# Proteins of brown and inguinal white adipose tissue from male C57BL/6J mice [1-271 of 6509]

Brown adipose tissue and inguinal white adipose tissue were dissected from young adult male C57BL/6J mice. The mice had been kept at 22 °C or exposed to 6 °C for 6 or 24 hours, and this list combines both fat depots across all conditions. Brown fat burns fuel to make heat through uncoupling protein 1, and cold can also induce brown-like (beige) cells in white fat.

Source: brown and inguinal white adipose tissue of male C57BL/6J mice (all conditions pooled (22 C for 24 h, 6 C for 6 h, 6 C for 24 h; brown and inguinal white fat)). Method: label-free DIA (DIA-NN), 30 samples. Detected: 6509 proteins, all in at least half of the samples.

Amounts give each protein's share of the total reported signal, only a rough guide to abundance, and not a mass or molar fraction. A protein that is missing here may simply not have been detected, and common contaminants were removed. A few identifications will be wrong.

Rank,Symbol,Protein,Amount (%)
1,Hbbt1,Beta-globin,3.3
2,Fabp4,"Fatty acid-binding protein, adipocyte",2.1
3,Hba-a1,Alpha globin 1,2.1
4,H2bc7/H2bc9/H2bc4/…,Histone H2B type 1-F/J/L,1.9
5,Alb,Albumin,1.7
6,H4c1,Histone H4,1.6
7,Ca3,Carbonic anhydrase 3,1.3
8,Fasn,Fatty acid synthase,1.1
9,H2az1/H2az2,Histone H2A.Z,1.1
10,Aco2,"Aconitate hydratase, mitochondrial",0.92
11,Cs,"Citrate synthase, mitochondrial",0.8
12,Gapdh,Glyceraldehyde-3-phosphate dehydrogenase,0.79
13,Tkt,Transketolase,0.75
14,Actg1,"Actin, cytoplasmic 2",0.74
15,Acaa2,"3-ketoacyl-CoA thiolase, mitochondrial",0.67
16,Acadl,"Long-chain specific acyl-CoA dehydrogenase, mitochondrial",0.64
17,Etfa,"Electron transfer flavoprotein subunit alpha, mitochondrial",0.62
18,Gpd1,"Glycerol-3-phosphate dehydrogenase [NAD(+)], cytoplasmic",0.61
19,Serpina1d,Alpha-1-antitrypsin 1-4,0.55
20,Eno1,Alpha-enolase,0.54
21,H3-5/H3c1/H3c2/…,Histone H3.3C,0.53
22,Ucp1,Mitochondrial brown fat uncoupling protein 1,0.49
23,Hadhb,"Trifunctional enzyme subunit beta, mitochondrial",0.46
24,Eef1a1,Elongation factor 1-alpha 1,0.45
25,Mdh2,"Malate dehydrogenase, mitochondrial",0.43
26,Acadm,"Medium-chain specific acyl-CoA dehydrogenase, mitochondrial",0.43
27,Cycs,"Cytochrome c, somatic",0.41
28,Cox4i1,"Cytochrome c oxidase subunit 4 isoform 1, mitochondrial",0.41
29,Hadh,"Hydroxyacyl-coenzyme A dehydrogenase, mitochondrial",0.39
30,Apoa1,Apolipoprotein A-I,0.39
31,Aldoa,Fructose-bisphosphate aldolase A,0.38
32,Etfb,Electron transfer flavoprotein subunit beta,0.37
33,Tf,Serotransferrin,0.34
34,Hadha,"Trifunctional enzyme subunit alpha, mitochondrial",0.34
35,Me1,NADP-dependent malic enzyme,0.33
36,Pdha1,"Pyruvate dehydrogenase E1 component subunit alpha, somatic form, mitochondrial",0.33
37,Dcn,Decorin,0.31
38,Vim,Vimentin,0.31
39,Lgals1,Galectin-1,0.31
40,Plin1,Perilipin-1,0.3
41,Cd36,Platelet glycoprotein 4,0.29
42,Aldh6a1,"Methylmalonate-semialdehyde/malonate-semialdehyde dehydrogenase [acylating], mitochondrial",0.29
43,Pc,"Pyruvate carboxylase, mitochondrial",0.29
44,Sod1,Superoxide dismutase [Cu-Zn],0.29
45,Ldha,L-lactate dehydrogenase A chain,0.29
46,Ywhae,14-3-3 protein epsilon,0.29
47,Dld,"Dihydrolipoyl dehydrogenase, mitochondrial",0.29
48,Lum,Lumican,0.28
49,Idh1,Isocitrate dehydrogenase [NADP] cytoplasmic,0.28
50,Ces1d,Carboxylesterase 1D,0.28
51,Acly,ATP-citrate synthase,0.27
52,Acsl1,Long-chain-fatty-acid--CoA ligase 1,0.27
53,Decr1,"2,4-dienoyl-CoA reductase [(3E)-enoyl-CoA-producing], mitochondrial",0.27
54,Sucla2,"Succinate--CoA ligase [ADP-forming] subunit beta, mitochondrial",0.26
55,Ehd2,EH domain-containing protein 2,0.26
56,Idh3a,"Isocitrate dehydrogenase [NAD] subunit alpha, mitochondrial",0.26
57,Pkm,Pyruvate kinase PKM,0.26
58,Hsp90ab1,Heat shock protein HSP 90-beta,0.26
59,Serpina3k,Serine protease inhibitor A3K,0.25
60,Dlat,"Dihydrolipoyllysine-residue acetyltransferase component of pyruvate dehydrogenase complex, mitochondrial",0.25
61,Uqcrc2,"Cytochrome b-c1 complex subunit 2, mitochondrial",0.25
62,Slc25a5,ADP/ATP translocase 2,0.25
63,Suclg1,"Succinate--CoA ligase [ADP/GDP-forming] subunit alpha, mitochondrial",0.24
64,Ppia,Peptidyl-prolyl cis-trans isomerase A,0.24
65,Hspd1,"60 kDa heat shock protein, mitochondrial",0.24
66,Mdh1,"Malate dehydrogenase, cytoplasmic",0.24
67,Dlst,"Dihydrolipoyllysine-residue succinyltransferase component of 2-oxoglutarate dehydrogenase complex, mitochondrial",0.24
68,Ogdh,2-oxoglutarate dehydrogenase complex component E1,0.24
69,Atp5f1b,"ATP synthase F(1) complex catalytic subunit beta, mitochondrial",0.24
70,Echs1,"Enoyl-CoA hydratase, mitochondrial",0.24
71,Pdhb,"Pyruvate dehydrogenase E1 component subunit beta, mitochondrial",0.23
72,Cyc1,"Cytochrome c1, heme protein, mitochondrial",0.23
73,Acadvl,"Very long-chain specific acyl-CoA dehydrogenase, mitochondrial",0.23
74,Tuba4a,Tubulin alpha-4A chain,0.22
75,H1-4,Histone H1.4,0.21
76,H1-2,Histone H1.2,0.21
77,Mtco2,Cytochrome c oxidase subunit 2,0.21
78,Hspa9,"Stress-70 protein, mitochondrial",0.21
79,Hspe1,"10 kDa heat shock protein, mitochondrial",0.21
80,Uqcrc1,"Cytochrome b-c1 complex subunit 1, mitochondrial",0.21
81,Col1a2,Collagen alpha-2(I) chain,0.21
82,Anxa5,Annexin A5,0.2
83,Prdx5,"Peroxiredoxin-5, mitochondrial",0.2
84,Atp5f1a,"ATP synthase F(1) complex subunit alpha, mitochondrial",0.2
85,Acsl6,Long-chain-fatty-acid--CoA ligase 6,0.2
86,Trap1,"Heat shock protein 75 kDa, mitochondrial",0.2
87,Sdhb,"Succinate dehydrogenase [ubiquinone] iron-sulfur subunit, mitochondrial",0.2
88,Aldh2,"Aldehyde dehydrogenase, mitochondrial",0.2
89,Acads,"Short-chain specific acyl-CoA dehydrogenase, mitochondrial",0.2
90,Cox5b,"Cytochrome c oxidase subunit 5B, mitochondrial",0.19
91,Acat1,"Acetyl-CoA acetyltransferase, mitochondrial",0.19
92,Prdx1,Peroxiredoxin-1,0.19
93,Uqcrfs1,"Cytochrome b-c1 complex subunit Rieske, mitochondrial",0.19
94,Gnai2,Guanine nucleotide-binding protein G(i) subunit alpha-2,0.18
95,Taldo1,Transaldolase,0.18
96,Tubb4b,Tubulin beta-4B chain,0.18
97,Acaca,Acetyl-CoA carboxylase 1,0.18
98,Uqcr10,Cytochrome b-c1 complex subunit 9,0.18
99,Pygl,"Glycogen phosphorylase, liver form",0.18
100,Idh3g,"Isocitrate dehydrogenase [NAD] subunit gamma 1, mitochondrial",0.18
101,Actg2,"Actin, gamma-enteric smooth muscle",0.18
102,Uqcrq,Cytochrome b-c1 complex subunit 8,0.18
103,Snrnp200,U5 small nuclear ribonucleoprotein 200 kDa helicase,0.18
104,Col1a1,Collagen alpha-1(I) chain,0.17
105,Hspa8,Heat shock cognate 71 kDa protein,0.17
106,Sdha,"Succinate dehydrogenase [ubiquinone] flavoprotein subunit, mitochondrial",0.17
107,Fh,"Fumarate hydratase, mitochondrial",0.17
108,Cavin1,Caveolae-associated protein 1,0.17
109,Ndufa4,Cytochrome c oxidase subunit NDUFA4,0.16
110,Cox6c,Cytochrome c oxidase subunit 6C,0.16
111,Nme1,Nucleoside diphosphate kinase A,0.16
112,Idh3b,Isocitrate dehydrogenase,0.16
113,Pfn1,Profilin-1,0.16
114,Idh2,"Isocitrate dehydrogenase [NADP], mitochondrial",0.16
115,Eci1,"Enoyl-CoA delta isomerase 1, mitochondrial",0.15
116,Aoc3,Amine oxidase [copper-containing] 3,0.15
117,Gpd2,"Glycerol-3-phosphate dehydrogenase, mitochondrial",0.15
118,Ahnak,AHNAK nucleoprotein,0.15
119,Pgk1,Phosphoglycerate kinase 1,0.15
120,Ywhag,14-3-3 protein gamma,0.15
121,Pgam1,Phosphoglycerate mutase 1,0.15
122,Lipe,Hormone-sensitive lipase,0.15
123,Pck1,"Phosphoenolpyruvate carboxykinase, cytosolic [GTP]",0.14
124,Ywhaz,14-3-3 protein zeta/delta,0.14
125,Slc25a1,"Tricarboxylate transport protein, mitochondrial",0.14
126,Pzp,Pregnancy zone protein,0.14
127,Ncl,Nucleolin,0.14
128,Calm3,Calmodulin-3,0.14
129,Tspo,Translocator protein,0.14
130,Phb1,Prohibitin 1,0.13
131,Dbi,Acyl-CoA-binding protein,0.13
132,Ak2,"Adenylate kinase 2, mitochondrial",0.13
133,Prdx3,"Thioredoxin-dependent peroxide reductase, mitochondrial",0.13
134,Cox5a,"Cytochrome c oxidase subunit 5A, mitochondrial",0.13
135,Hpx,Hemopexin,0.13
136,Ndufb11,"NADH dehydrogenase [ubiquinone] 1 beta subcomplex subunit 11, mitochondrial",0.13
137,Ppa1,Inorganic pyrophosphatase,0.13
138,Col6a1,Collagen alpha-1(VI) chain,0.13
139,Pgd,"6-phosphogluconate dehydrogenase, decarboxylating",0.13
140,Mpc2,Mitochondrial pyruvate carrier 2,0.13
141,Glul,Glutamine synthetase,0.13
142,Ubc,Polyubiquitin-C,0.13
143,Slc25a4,ADP/ATP translocase 1,0.12
144,Sod2,"Superoxide dismutase [Mn], mitochondrial",0.12
145,Adipoq,Adiponectin,0.12
146,Cpt2,"Carnitine O-palmitoyltransferase 2, mitochondrial",0.12
147,Ldhb,L-lactate dehydrogenase B chain,0.12
148,Cpt1b,"Carnitine O-palmitoyltransferase 1, muscle isoform",0.12
149,Ces1f,Carboxylesterase 1F,0.12
150,Col6a3,"Collagen, type VI, alpha 3",0.12
151,Ndufs1,"NADH-ubiquinone oxidoreductase 75 kDa subunit, mitochondrial",0.12
152,Tpi1,Triosephosphate isomerase,0.12
153,Rps8,Small ribosomal subunit protein eS8,0.11
154,Gstz1,Maleylacetoacetate isomerase,0.11
155,Prdx2,Peroxiredoxin-2,0.11
156,Ctsb,Cathepsin B,0.11
157,Rps3,Small ribosomal subunit protein uS3,0.11
158,Mug1,Murinoglobulin-1,0.11
159,Hspa5,Endoplasmic reticulum chaperone BiP,0.11
160,Serpina1a/Serpina1c,Alpha-1-antitrypsin 1-1,0.11
161,Nme2,Nucleoside diphosphate kinase B,0.11
162,Mgst1,Microsomal glutathione S-transferase 1,0.11
163,Fabp3,"Fatty acid-binding protein, heart",0.11
164,Pcca,"Propionyl-CoA carboxylase alpha chain, mitochondrial",0.11
165,Anxa2,Annexin A2,0.11
166,Ephx2,Bifunctional epoxide hydrolase 2,0.11
167,Txn,Thioredoxin,0.11
168,Hsd17b12,Very-long-chain 3-oxoacyl-CoA reductase,0.11
169,Gstm1,Glutathione S-transferase Mu 1,0.11
170,Slc25a3,Solute carrier family 25 member 3,0.1
171,Agpat2,1-acyl-sn-glycerol-3-phosphate acyltransferase beta,0.1
172,Ndufa13,NADH dehydrogenase [ubiquinone] 1 alpha subcomplex subunit 13,0.1
173,Gpi,Glucose-6-phosphate isomerase,0.1
174,Ctsd,Cathepsin D,0.1
175,Rpl6,Large ribosomal subunit protein eL6,0.1
176,Cfl1,Cofilin-1,0.1
177,Slc25a20,Mitochondrial carnitine/acylcarnitine carrier protein,0.1
178,Vdac2,Non-selective voltage-gated ion channel VDAC2,0.1
179,Ndufa8,NADH dehydrogenase [ubiquinone] 1 alpha subcomplex subunit 8,0.1
180,Fabp5,Fatty acid-binding protein 5,0.1
181,Vdac1,Non-selective voltage-gated ion channel VDAC1,0.099
182,Arf5,ADP-ribosylation factor 5,0.098
183,Col6a2,Collagen alpha-2(VI) chain,0.097
184,Ndufs3,"NADH dehydrogenase [ubiquinone] iron-sulfur protein 3, mitochondrial",0.097
185,Scp2,Sterol carrier protein 2,0.097
186,Iars2,"Isoleucine--tRNA ligase, mitochondrial",0.096
187,Pccb,"Propionyl-CoA carboxylase beta chain, mitochondrial",0.096
188,Ywhab,14-3-3 protein beta/alpha,0.096
189,Fgb,Fibrinogen beta chain,0.095
190,Fth1,Ferritin heavy chain,0.091
191,Rps6,Small ribosomal subunit protein eS6,0.09
192,Pebp1,Phosphatidylethanolamine-binding protein 1,0.09
193,Cavin2,Caveolae-associated protein 2,0.09
194,Anxa6,Annexin A6,0.09
195,Ogn,Mimecan,0.09
196,Ndufb3,NADH dehydrogenase [ubiquinone] 1 beta subcomplex subunit 3,0.089
197,H1-0,Histone H1.0,0.089
198,Rpl23a,Large ribosomal subunit protein uL23,0.089
199,Ech1,"Delta(3,5)-Delta(2,4)-dienoyl-CoA isomerase, mitochondrial",0.089
200,Serpina1e,Alpha-1-antitrypsin 1-5,0.088
201,Cox6b1,Cytochrome c oxidase subunit 6B1,0.087
202,Rpl12,Large ribosomal subunit protein uL11,0.087
203,Etfdh,"Electron transfer flavoprotein-ubiquinone oxidoreductase, mitochondrial",0.085
204,Gatd3,"Glutamine amidotransferase-like class 1 domain-containing protein 3, mitochondrial",0.084
205,Prdx6,Peroxiredoxin-6,0.084
206,Cox6a1,"Cytochrome c oxidase subunit 6A1, mitochondrial",0.083
207,Mpz,Myelin protein P0,0.081
208,Rmdn1,Regulator of microtubule dynamics protein 1,0.081
209,Rps14,Small ribosomal subunit protein uS11,0.081
210,Gnb2,Guanine nucleotide-binding protein G(I)/G(S)/G(T) subunit beta-2,0.081
211,Hnrnpa2b1,Heterogeneous nuclear ribonucleoproteins A2/B1,0.08
212,Dpt,Dermatopontin,0.08
213,Hibch,"3-hydroxyisobutyryl-CoA hydrolase, mitochondrial",0.08
214,Crat,Carnitine O-acetyltransferase,0.08
215,Rap1b,Ras-related protein Rap-1b,0.08
216,Echdc1,Ethylmalonyl-CoA decarboxylase,0.079
217,Hsd17b10,3-hydroxyacyl-CoA dehydrogenase type-2,0.079
218,Ndufb5,"NADH dehydrogenase [ubiquinone] 1 beta subcomplex subunit 5, mitochondrial",0.079
219,Slc27a1,Long-chain fatty acid transport protein 1,0.079
220,Ttr,Transthyretin,0.078
221,Calr,Calreticulin,0.078
222,Ndufa6,NADH dehydrogenase [ubiquinone] 1 alpha subcomplex subunit 6,0.078
223,Cct8,T-complex protein 1 subunit theta,0.078
224,Serpina1b,Alpha-1-antitrypsin 1-2,0.078
225,Ivd,"Isovaleryl-CoA dehydrogenase, mitochondrial",0.077
226,Ftl1,Ferritin light chain 1,0.077
227,Ndufs2,"NADH dehydrogenase [ubiquinone] iron-sulfur protein 2, mitochondrial",0.077
228,Psma1,Proteasome subunit alpha type-1,0.077
229,Clybl,"Citramalyl-CoA lyase, mitochondrial",0.077
230,Eif4a1,Eukaryotic initiation factor 4A-I,0.076
231,Slc25a17,Peroxisomal membrane protein PMP34,0.076
232,Bgn,Biglycan,0.076
233,Ndufb10,NADH dehydrogenase [ubiquinone] 1 beta subcomplex subunit 10,0.075
234,Rps25,Small ribosomal subunit protein eS25,0.075
235,Rab5c,Ras-related protein Rab-5C,0.074
236,Cyb5a,Cytochrome b5,0.074
237,Cat,Catalase,0.074
238,Arf2,ADP-ribosylation factor 2,0.074
239,Hibadh,"3-hydroxyisobutyrate dehydrogenase, mitochondrial",0.074
240,Mtco1,Cytochrome c oxidase subunit 1,0.073
241,Cav1,Caveolin-1,0.072
242,Aspn,Asporin,0.071
243,Tpm2,Tropomyosin beta chain,0.071
244,Vcp,Transitional endoplasmic reticulum ATPase,0.07
245,Atp5po,"ATP synthase peripheral stalk subunit OSCP, mitochondrial",0.07
246,Ddt,D-dopachrome decarboxylase,0.07
247,Prdx4,Peroxiredoxin-4,0.07
248,Sdhc,"Succinate dehydrogenase cytochrome b560 subunit, mitochondrial",0.07
249,Ca2,Carbonic anhydrase 2,0.07
250,Prkar2b,cAMP-dependent protein kinase type II-beta regulatory subunit,0.07
251,Pgm1,Phosphoglucomutase-1,0.07
252,Dhdh,"Trans-1,2-dihydrobenzene-1,2-diol dehydrogenase",0.07
253,Hsp90aa1,Heat shock protein HSP 90-alpha,0.069
254,Mtch2,Mitochondrial carrier homolog 2,0.068
255,Hsd11b1,11-beta-hydroxysteroid dehydrogenase 1,0.067
256,Tuba1b/Tuba1a/Tuba1c,Tubulin alpha-1B chain,0.067
257,Ndufv1,"NADH dehydrogenase [ubiquinone] flavoprotein 1, mitochondrial",0.067
258,Hint1,Adenosine 5'-monophosphoramidase HINT1,0.067
259,Myl6,Myosin light polypeptide 6,0.067
260,Rplp2,Large ribosomal subunit protein P2,0.066
261,Rps20,Small ribosomal subunit protein uS10,0.066
262,Scd1,Acyl-CoA desaturase 1,0.066
263,Acox1,Peroxisomal acyl-coenzyme A oxidase 1,0.066
264,Ahsg,Alpha-2-HS-glycoprotein,0.066
265,Acot2,"Acyl-coenzyme A thioesterase 2, mitochondrial",0.066
266,Phb2,Prohibitin-2,0.066
267,Mccc1,"Methylcrotonoyl-CoA carboxylase subunit alpha, mitochondrial",0.065
268,Rpl22,Large ribosomal subunit protein eL22,0.065
269,Rac1,Ras-related C3 botulinum toxin substrate 1,0.065
270,Apmap,Adipocyte plasma membrane-associated protein,0.065
271,Letmd1,LETM1 domain-containing protein 1,0.065

Adipocyte lipid-handling proteins such as Fabp4, Fasn, Gpd1, Plin1 and Cd36 rank near the top, alongside many mitochondrial fatty acid oxidation and citric acid cycle enzymes and the brown-fat thermogenic protein Ucp1. Hemoglobin chains, albumin, alpha-1-antitrypsin, apolipoprotein A-I and transferrin are among the most abundant entries because this well-vascularized tissue retains blood and plasma. Since brown and white depots are combined, the ranking mixes two tissues with quite different mitochondrial content. The 30 samples come from 15 mice (5 per condition), each contributing one brown and one inguinal white fat sample.